**Proteome of outer membrane vesicles from the probiotic Escherichia coli O83 (1 to 375 of 751)**

Gram-negative bacteria shed outer membrane vesicles, small spheres pinched off the outer membrane that carry lipopolysaccharide, membrane proteins and some periplasmic contents. These vesicles were collected by ultracentrifugation from filtered culture supernatant of E. coli O83, a probiotic strain used clinically in newborns, after 8 h of growth in brain heart infusion broth. Proteins were identified by matching peptides to the E. coli K-12 reference proteome, so proteins specific to the O83 strain may be missed.

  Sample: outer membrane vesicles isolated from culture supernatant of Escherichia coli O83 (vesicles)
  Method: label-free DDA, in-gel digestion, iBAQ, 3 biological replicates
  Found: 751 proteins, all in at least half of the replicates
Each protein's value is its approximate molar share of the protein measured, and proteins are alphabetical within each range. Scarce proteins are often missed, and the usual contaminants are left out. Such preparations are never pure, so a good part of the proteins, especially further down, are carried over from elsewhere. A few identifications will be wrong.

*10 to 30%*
  ompA, Outer membrane protein A | known location: cell outer membrane
  ompX, Outer membrane protein X | known location: cell outer membrane

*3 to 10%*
  fliC, Flagellin | known location: secreted and bacterial flagellum
  ompC, Outer membrane porin C | known location: cell outer membrane

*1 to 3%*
  borD, Prophage lipoprotein Bor homolog | known location: cell membrane
  flgK, Flagellar hook-associated protein 1 | known location: secreted and bacterial flagellum
  flgL, Flagellar hook-associated protein 3 | known location: secreted and bacterial flagellum
  hdeA, Acid stress chaperone HdeA | known location: periplasm
  hupA, DNA-binding protein HU-alpha | known location: cytoplasm and nucleoid
  ompT, Protease 7 | known location: cell outer membrane
  rplP, Large ribosomal subunit protein uL16
  rpmB, Large ribosomal subunit protein bL28
  rpsR, Small ribosomal subunit protein bS18
  trxA, Thioredoxin 1

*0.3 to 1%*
  ackA, Acetate kinase
  eno, Enolase
  fliD, Flagellar hook-associated protein 2
  gapA, Glyceraldehyde-3-phosphate dehydrogenase A
  glnH, Glutamine-binding periplasmic protein
  groEL, Chaperonin GroEL
  infC, Translation initiation factor IF-3
  lpp, Major outer membrane lipoprotein Lpp
  mipA, MltA-interacting protein
  nmpC, Putative outer membrane porin protein NmpC
  ompF, Outer membrane porin F
  ompW, Outer membrane protein W
  osmB, Osmotically-inducible lipoprotein B
  osmE, Osmotically-inducible putative lipoprotein OsmE
  pal, Peptidoglycan-associated lipoprotein
  pflB, Formate acetyltransferase 1
  rplA, Large ribosomal subunit protein uL1
  rplE, Large ribosomal subunit protein uL5
  rplF, Large ribosomal subunit protein uL6
  rplI, Large ribosomal subunit protein bL9
  rplJ, Large ribosomal subunit protein uL10
  rplM, Large ribosomal subunit protein uL13
  rplQ, Large ribosomal subunit protein bL17
  rplR, Large ribosomal subunit protein uL18
  rplT, Large ribosomal subunit protein bL20
  rplU, Large ribosomal subunit protein bL21
  rplV, Large ribosomal subunit protein uL22
  rpmC, Large ribosomal subunit protein uL29
  rpsB, Small ribosomal subunit protein uS2
  rpsC, Small ribosomal subunit protein uS3
  rpsD, Small ribosomal subunit protein uS4
  rpsE, Small ribosomal subunit protein uS5
  rpsG, Small ribosomal subunit protein uS7
  rpsJ, Small ribosomal subunit protein uS10
  rpsM, Small ribosomal subunit protein uS13
  rpsN, Small ribosomal subunit protein uS14
  rpsO, Small ribosomal subunit protein uS15
  rpsP, Small ribosomal subunit protein bS16
  rpsQ, Small ribosomal subunit protein uS17
  rpsS, Small ribosomal subunit protein uS19
  slp, Outer membrane protein Slp
  slyB, Outer membrane lipoprotein SlyB
  tsx, Nucleoside-specific channel-forming protein Tsx
  tufB/tufA, Elongation factor Tu 2
  yajG, Uncharacterized lipoprotein YajG

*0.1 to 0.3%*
  aceF, Dihydrolipoyllysine-residue acetyltransferase component of pyruvate dehydrogenase complex
  arcA, Aerobic respiration control protein ArcA
  atpA, ATP synthase subunit alpha
  atpD, ATP synthase subunit beta
  cadA, Inducible lysine decarboxylase
  crr, PTS system glucose-specific EIIA component
  cysK, Cysteine synthase A
  dolP, Outer membrane lipoprotein DolP
  fabF, 3-oxoacyl-[acyl-carrier-protein] synthase 2
  fabI, Enoyl-[acyl-carrier-protein] reductase [NADH] FabI
  fecA, Fe(3+) dicitrate transport protein FecA
  fhuA, Ferrichrome outer membrane transporter/phage receptor
  flgE, Flagellar hook protein FlgE
  flgG, Flagellar basal-body rod protein FlgG
  fusA, Elongation factor G
  gadA, Glutamate decarboxylase alpha
  grxA, Glutaredoxin 1
  hdeB, Acid stress chaperone HdeB
  hldE, Bifunctional protein HldE
  hns, DNA-binding protein H-NS
  mdh, Malate dehydrogenase
  osmY, Osmotically-inducible protein Y
  pykF, Pyruvate kinase I
  rplB, Large ribosomal subunit protein uL2
  rplC, Large ribosomal subunit protein uL3
  rplD, Large ribosomal subunit protein uL4
  rplK, Large ribosomal subunit protein uL11
  rplN, Large ribosomal subunit protein uL14
  rplO, Large ribosomal subunit protein uL15
  rplS, Large ribosomal subunit protein bL19
  rpmA, Large ribosomal subunit protein bL27
  rpoA, DNA-directed RNA polymerase subunit alpha
  rpsA, Small ribosomal subunit protein bS1
  rpsF, Small ribosomal subunit protein bS6
  rpsH, Small ribosomal subunit protein uS8
  rpsK, Small ribosomal subunit protein uS11
  rpsT, Small ribosomal subunit protein bS20
  skp, Chaperone protein Skp
  tig, Trigger factor
  tolB, Tol-Pal system protein TolB
  tsf, Elongation factor Ts
  upp, Uracil phosphoribosyltransferase
  uspA, Universal stress protein A
  ybaY, Uncharacterized lipoprotein YbaY
  yfdQ, Uncharacterized protein YfdQ
  ygiW, Protein YgiW
  yhaJ, Probable HTH-type transcriptional regulator YhaJ
  yiaD, Probable lipoprotein YiaD

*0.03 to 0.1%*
  accA, Acetyl-coenzyme A carboxylase carboxyl transferase subunit alpha | known location: cytoplasm
  atpG, ATP synthase gamma chain | known location: cell inner membrane
  bamA, Outer membrane protein assembly factor BamA | known location: cell outer membrane
  bfr, Bacterioferritin
  btuB, Vitamin B12 transporter BtuB | known location: cell outer membrane
  clpB, Chaperone protein ClpB | known location: cytoplasm
  cpoB, Cell division coordinator CpoB | known location: periplasm
  cpxR, Transcriptional regulatory protein CpxR | known location: cytoplasm
  crp, DNA-binding transcriptional dual regulator CRP
  dcrB, Inner membrane lipoprotein DcrB | known location: cell membrane
  degP, Periplasmic serine endoprotease DegP | known location: cell inner membrane
  dnaK, Chaperone protein DnaK | known location: cytoplasm and cell inner membrane
  eda, KHG/KDPG aldolase | known location: cytoplasm
  engB, Probable GTP-binding protein EngB
  fabA, 3-hydroxydecanoyl-[acyl-carrier-protein] dehydratase | known location: cytoplasm
  fabG, 3-oxoacyl-[acyl-carrier-protein] reductase FabG
  fadL, Long-chain fatty acid transport protein | known location: cell outer membrane
  fimF, Protein FimF | known location: fimbrium
  fimG, Protein FimG | known location: fimbrium
  fimH, Type 1 fimbrin D-mannose specific adhesin | known location: fimbrium
  fis, DNA-binding protein Fis | known location: cytoplasm and nucleoid
  fkpA, FKBP-type peptidyl-prolyl cis-trans isomerase FkpA | known location: periplasm
  flgB, Flagellar basal body rod protein FlgB | known location: bacterial flagellum basal body
  flgC, Flagellar basal-body rod protein FlgC | known location: bacterial flagellum basal body
  ftnA, Bacterial non-heme ferritin | known location: cytoplasm
  fur, Ferric uptake regulation protein | known location: cytoplasm
  glnA, Glutamine synthetase | known location: cytoplasm
  glyA, Serine hydroxymethyltransferase | known location: cytoplasm
  gpmI, 2,3-bisphosphoglycerate-independent phosphoglycerate mutase
  hemL, Glutamate-1-semialdehyde 2,1-aminomutase | known location: cytoplasm
  hldD, ADP-L-glycero-D-manno-heptose-6-epimerase
  hslJ, Heat shock protein HslJ
  hupB, DNA-binding protein HU-beta
  ileS, Isoleucine--tRNA ligase | known location: cytoplasm
  lamB, Maltoporin | known location: cell outer membrane
  lpoB, Penicillin-binding protein activator LpoB | known location: cell outer membrane
  luxS, S-ribosylhomocysteine lyase
  lysU, Lysine--tRNA ligase, heat inducible | known location: cytoplasm
  metK, S-adenosylmethionine synthase | known location: cytoplasm
  mltA, Membrane-bound lytic murein transglycosylase A | known location: cell outer membrane
  nlpD, Murein hydrolase activator NlpD | known location: cell inner membrane
  pfkA, ATP-dependent 6-phosphofructokinase isozyme 1 | known location: cytoplasm
  pldA, Phospholipase A1 | known location: cell outer membrane
  ppiA, Peptidyl-prolyl cis-trans isomerase A | known location: periplasm
  prs, Ribose-phosphate pyrophosphokinase | known location: cytoplasm
  ptsI, Phosphoenolpyruvate-protein phosphotransferase | known location: cytoplasm
  purA, Adenylosuccinate synthetase | known location: cytoplasm
  pyrG, CTP synthase | known location: cytoplasm
  raiA, Ribosome-associated inhibitor A
  rcsF, Outer membrane lipoprotein RcsF | known location: cell outer membrane
  ribE, 6,7-dimethyl-8-ribityllumazine synthase
  rlmE, Ribosomal RNA large subunit methyltransferase E | known location: cytoplasm
  rlpA, Endolytic peptidoglycan transglycosylase RlpA | known location: cell membrane
  rplL, Large ribosomal subunit protein bL12
  rplW, Large ribosomal subunit protein uL23
  rplX, Large ribosomal subunit protein uL24
  rplY, Large ribosomal subunit protein bL25
  rpmD, Large ribosomal subunit protein uL30
  rpoB, DNA-directed RNA polymerase subunit beta
  rpoC, DNA-directed RNA polymerase subunit beta'
  rpsI, Small ribosomal subunit protein uS9
  rpsL, Small ribosomal subunit protein uS12
  rpsU, Small ribosomal subunit protein bS21
  secB, Protein-export protein SecB | known location: cytoplasm
  serS, Serine--tRNA ligase | known location: cytoplasm
  slyD, FKBP-type peptidyl-prolyl cis-trans isomerase SlyD | known location: cytoplasm
  sspA, Stringent starvation protein A
  surA, Chaperone SurA | known location: periplasm
  tcyJ, L-cystine-binding protein TcyJ | known location: periplasm
  tmaR, Pole-localizer protein TmaR | known location: cytoplasm
  tpx, Thiol peroxidase | known location: periplasm and cytoplasm
  ybiS, Probable L,D-transpeptidase YbiS | known location: periplasm
  yciI, Protein YciI
  ydcL, Uncharacterized lipoprotein YdcL | known location: cell membrane
  ydgH, Protein YdgH
  ydiY, Uncharacterized protein YdiY
  ygdI, Uncharacterized lipoprotein YgdI | known location: cell membrane
  yhbY, RNA-binding protein YhbY | known location: cytoplasm
  yjbJ, UPF0337 protein YjbJ

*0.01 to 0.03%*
  accC, Biotin carboxylase
  accD, Acetyl-coenzyme A carboxylase carboxyl transferase subunit beta | known location: cytoplasm
  aceE, Pyruvate dehydrogenase E1 component
  adhE, Bifunctional aldehyde-alcohol dehydrogenase AdhE
  adiA, Biodegradative arginine decarboxylase | known location: cytoplasm
  alaS, Alanine--tRNA ligase | known location: cytoplasm
  artI, Putative ABC transporter arginine-binding protein 2 | known location: periplasm
  artP, Arginine transport ATP-binding protein ArtP | known location: cell inner membrane
  asnS, Asparagine--tRNA ligase | known location: cytoplasm
  atpH, ATP synthase subunit delta | known location: cell inner membrane
  bamB, Outer membrane protein assembly factor BamB | known location: cell outer membrane
  bamC, Outer membrane protein assembly factor BamC | known location: cell outer membrane
  bioB, Biotin synthase
  cirA, Colicin I receptor | known location: cell outer membrane
  cysJ, Sulfite reductase [NADPH] flavoprotein alpha-component
  darP, Dual-action ribosomal maturation protein DarP | known location: cytoplasm
  dksA, RNA polymerase-binding transcription factor DksA | known location: cytoplasm
  dsbA, Thiol:disulfide interchange protein DsbA | known location: periplasm
  eco, Ecotin | known location: periplasm
  fabH, Beta-ketoacyl-[acyl-carrier-protein] synthase III | known location: cytoplasm
  fepA, Ferrienterobactin receptor | known location: cell outer membrane
  fimI, Fimbrin-like protein FimI | known location: fimbrium
  fklB, FKBP-type 22 kDa peptidyl-prolyl cis-trans isomerase | known location: cytoplasm and periplasm
  fliK, Flagellar hook-length control protein
  fnr, Fumarate and nitrate reduction regulatory protein | known location: cytoplasm
  folD, Bifunctional protein FolD
  galE, UDP-glucose 4-epimerase
  galU, UTP--glucose-1-phosphate uridylyltransferase
  glmS, Glutamine--fructose-6-phosphate aminotransferase [isomerizing] | known location: cytoplasm
  glpQ, Glycerophosphodiester phosphodiesterase, periplasmic | known location: periplasm
  gltA, Citrate synthase
  gntR, HTH-type transcriptional regulator GntR
  greA, Transcription elongation factor GreA
  guaB, Inosine-5'-monophosphate dehydrogenase
  hchA, Protein/nucleic acid deglycase 1 | known location: cytoplasm
  hisS, Histidine--tRNA ligase | known location: cytoplasm
  hpf, Ribosome hibernation promoting factor
  hpt, Hypoxanthine phosphoribosyltransferase | known location: cytoplasm
  htpG, Chaperone protein HtpG | known location: cytoplasm and cell inner membrane
  infA, Translation initiation factor IF-1 | known location: cytoplasm
  ivy, Inhibitor of vertebrate lysozyme | known location: periplasm
  ldhA, D-lactate dehydrogenase
  lepA, Elongation factor 4 | known location: cell inner membrane
  lipA, Lipoyl synthase | known location: cytoplasm
  lolB, Outer-membrane lipoprotein LolB | known location: cell outer membrane
  lomR, Putative protein LomR
  lpdA, Dihydrolipoyl dehydrogenase | known location: cytoplasm and cell inner membrane
  lpoA, Penicillin-binding protein activator LpoA | known location: cell outer membrane
  lptE, LPS-assembly lipoprotein LptE | known location: cell outer membrane
  lysS, Lysine--tRNA ligase | known location: cytoplasm
  maeA, NAD-dependent malic enzyme
  manX, PTS system mannose-specific EIIAB component | known location: cytoplasm and cell inner membrane
  mepK, Peptidoglycan L,D-endopeptidase MepK
  metQ, D-methionine-binding lipoprotein MetQ | known location: cell membrane
  mlaA, Intermembrane phospholipid transport system lipoprotein MlaA | known location: cell outer membrane
  mlaC, Intermembrane phospholipid transport system binding protein MlaC | known location: periplasm
  modA, Molybdate-binding protein ModA | known location: periplasm
  mprA, Transcriptional repressor MprA
  murA, UDP-N-acetylglucosamine 1-carboxyvinyltransferase | known location: cytoplasm
  ndk, Nucleoside diphosphate kinase | known location: cytoplasm
  nlpE, Lipoprotein NlpE | known location: cell outer membrane
  nuoF, NADH-quinone oxidoreductase subunit F
  nusA, Transcription termination/antitermination protein NusA | known location: cytoplasm
  nusB, Transcription antitermination protein NusB
  ompR, DNA-binding dual transcriptional regulator OmpR | known location: cytoplasm
  potD, Spermidine/putrescine-binding periplasmic protein | known location: periplasm
  pqqU, Pyrroloquinoline quinone transporter | known location: cell outer membrane
  prfC, Peptide chain release factor RF3 | known location: cytoplasm
  proQ, RNA chaperone ProQ | known location: cytoplasm
  proS, Proline--tRNA ligase | known location: cytoplasm
  pta, Phosphate acetyltransferase | known location: cytoplasm
  ptsH, Phosphocarrier protein HPr | known location: cytoplasm
  pyrE, Orotate phosphoribosyltransferase
  rbfA, 30S ribosome-binding factor | known location: cytoplasm
  rbsB, Ribose import binding protein RbsB | known location: periplasm
  recA, Protein RecA | known location: cytoplasm
  rpiA, Ribose-5-phosphate isomerase A
  rsmC, Ribosomal RNA small subunit methyltransferase C | known location: cytoplasm
  seqA, Negative modulator of initiation of replication | known location: cytoplasm
  serC, Phosphoserine aminotransferase | known location: cytoplasm
  stpA, DNA-binding protein StpA | known location: cytoplasm and nucleoid
  sufD, Iron-sulfur cluster assembly protein SufD
  tdh, L-threonine 3-dehydrogenase | known location: cytoplasm
  thrS, Threonine--tRNA ligase | known location: cytoplasm
  tktA, Transketolase 1
  tolC, Outer membrane protein TolC | known location: cell outer membrane
  tyrS, Tyrosine--tRNA ligase | known location: cytoplasm
  uspD, Universal stress protein D | known location: cytoplasm
  valS, Valine--tRNA ligase | known location: cytoplasm
  wrbA, NAD(P)H dehydrogenase (quinone)
  yafC, Uncharacterized HTH-type transcriptional regulator YafC
  ybaB, Nucleoid-associated protein YbaB | known location: cytoplasm and nucleoid
  ybaK, Cys-tRNA(Pro)/Cys-tRNA(Cys) deacylase YbaK | known location: cytoplasm
  yceF, 7-methyl-GTP pyrophosphatase | known location: cytoplasm
  ycfP, UPF0227 protein YcfP
  ychF, Ribosome-binding ATPase YchF
  ydeQ, Uncharacterized fimbrial-like protein YdeQ | known location: fimbrium
  ydeR, Uncharacterized fimbrial-like protein YdeR | known location: fimbrium
  ygdR, Uncharacterized lipoprotein YgdR | known location: cell membrane
  ygeR, Uncharacterized lipoprotein YgeR | known location: cell inner membrane
  yibL, Uncharacterized protein YibL | known location: cytoplasm
  yidR, Uncharacterized protein YidR
  yjeI, Uncharacterized protein YjeI
  ymgG, UPF0757 protein YmgG
  yniA, Probable ketoamine kinase YniA
  ytfE, Iron-sulfur cluster repair protein YtfE | known location: cytoplasm
  zapB, Cell division protein ZapB | known location: cytoplasm
  zwf, Glucose-6-phosphate 1-dehydrogenase

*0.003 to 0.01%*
  accB, Biotin carboxyl carrier protein of acetyl-CoA carboxylase
  aceA, Isocitrate lyase
  adk, Adenylate kinase | known location: cytoplasm
  ahpF, Alkyl hydroperoxide reductase subunit F
  avtA, Valine--pyruvate aminotransferase | known location: cytoplasm
  bamD, Outer membrane protein assembly factor BamD | known location: cell outer membrane
  bioD2, ATP-dependent dethiobiotin synthetase BioD 2 | known location: cytoplasm
  bipA, Large ribosomal subunit assembly factor BipA | known location: cytoplasm
  carA, Carbamoyl phosphate synthase small chain
  carB, Carbamoyl phosphate synthase large chain
  cfa, Cyclopropane-fatty-acyl-phospholipid synthase | known location: cytoplasm
  citF, Citrate lyase alpha chain | known location: cytoplasm
  clpP, ATP-dependent Clp protease proteolytic subunit | known location: cytoplasm
  clpX, ATP-dependent Clp protease ATP-binding subunit ClpX
  dsbC, Thiol:disulfide interchange protein DsbC | known location: periplasm
  ecnA, Entericidin A | known location: cell membrane
  efeO, Iron uptake system component EfeO | known location: periplasm
  emtA, Endo-type membrane-bound lytic murein transglycosylase A | known location: cell outer membrane
  epmA, Elongation factor P--(R)-beta-lysine ligase
  fbaB, Fructose-bisphosphate aldolase class 1 | known location: cytoplasm
  flgF, Flagellar basal-body rod protein FlgF | known location: bacterial flagellum basal body
  flgH, Flagellar L-ring protein | known location: cell outer membrane and bacterial flagellum basal body
  frr, Ribosome-recycling factor | known location: cytoplasm
  fruB, Multiphosphoryl transfer protein | known location: cytoplasm
  galF, UTP--glucose-1-phosphate uridylyltransferase
  ghrB, Glyoxylate/hydroxypyruvate reductase B | known location: cytoplasm
  gmk, Guanylate kinase | known location: cytoplasm
  grpE, Protein GrpE | known location: cytoplasm
  grxB, Glutaredoxin 2
  hslU, ATP-dependent protease ATPase subunit HslU | known location: cytoplasm
  ibpB, Small heat shock protein IbpB | known location: cytoplasm
  idnO, 5-keto-D-gluconate 5-reductase
  ilvE, Branched-chain-amino-acid aminotransferase
  iscS, Cysteine desulfurase IscS | known location: cytoplasm
  lptD, LPS-assembly protein LptD | known location: cell outer membrane
  lptM, LPS-assembly lipoprotein LptM | known location: cell outer membrane
  lrp, Leucine-responsive regulatory protein
  mltB, Membrane-bound lytic murein transglycosylase B | known location: cell outer membrane
  moaB, Molybdenum cofactor biosynthesis protein B
  nadE, NH(3)-dependent NAD(+) synthetase
  narL, Nitrate/nitrite response regulator protein NarL
  nlpI, Lipoprotein NlpI | known location: cell membrane
  nrdA, Ribonucleoside-diphosphate reductase 1 subunit alpha
  nusG, Transcription termination/antitermination protein NusG
  oxyR, DNA-binding transcriptional dual regulator OxyR
  panC, Pantothenate synthetase | known location: cytoplasm
  pdxB, Erythronate-4-phosphate dehydrogenase | known location: cytoplasm
  pflA, Pyruvate formate-lyase 1-activating enzyme | known location: cytoplasm
  pheS, Phenylalanine--tRNA ligase alpha subunit | known location: cytoplasm
  pheT, Phenylalanine--tRNA ligase beta subunit | known location: cytoplasm
  pliG, Inhibitor of g-type lysozyme | known location: periplasm
  pnp, Polyribonucleotide nucleotidyltransferase | known location: cytoplasm
  ppiB, Peptidyl-prolyl cis-trans isomerase B | known location: cytoplasm
  prc, Tail-specific protease | known location: cell inner membrane
  rho, Transcription termination factor Rho
  rnb, Exoribonuclease 2 | known location: cytoplasm
  rnc, Ribonuclease 3 | known location: cytoplasm
  rnpA, Ribonuclease P protein component
  rsmH, Ribosomal RNA small subunit methyltransferase H | known location: cytoplasm
  sodC, Superoxide dismutase [Cu-Zn] | known location: periplasm
  speA, Biosynthetic arginine decarboxylase | known location: periplasm
  speD, S-adenosylmethionine decarboxylase proenzyme
  sucD, Succinate--CoA ligase [ADP-forming] subunit alpha
  suhB, Nus factor SuhB | known location: cytoplasm
  thyA, Thymidylate synthase | known location: cytoplasm
  tnaA, Tryptophanase | known location: cytoplasm
  trmB, tRNA (guanine-N(7)-)-methyltransferase
  trpS, Tryptophan--tRNA ligase | known location: cytoplasm
  trxB, Thioredoxin reductase | known location: cytoplasm
  udp, Uridine phosphorylase | known location: cytoplasm
  ushA, Protein UshA | known location: periplasm
  uspG, Universal stress protein UP12
  yajQ, Nucleotide-binding protein YajQ
  ybhC, Putative acyl-CoA thioester hydrolase YbhC | known location: cell outer membrane
  ybjQ, UPF0145 protein YbjQ
  ydfG, NADP-dependent 3-hydroxy acid dehydrogenase YdfG
  yedD, Uncharacterized lipoprotein YedD | known location: cell membrane
  yfaZ, Outer membrane protein YfaZ | known location: cell outer membrane
  yfcE, Phosphodiesterase YfcE
  ymdA, Uncharacterized protein YmdA
  yqgE, UPF0301 protein YqgE

The most abundant proteins are outer membrane proteins (OmpX, OmpA, OmpC, OmpW, Tsx) and lipoproteins, together with flagellin and flagellar hook-associated proteins, which fits vesicles budding from the cell envelope. Flagellar filaments also pellet at high speed, so some of the flagellar signal may come from co-isolated flagella rather than vesicle cargo. Many ribosomal proteins also rank highly, which points to cytoplasmic material in the preparation.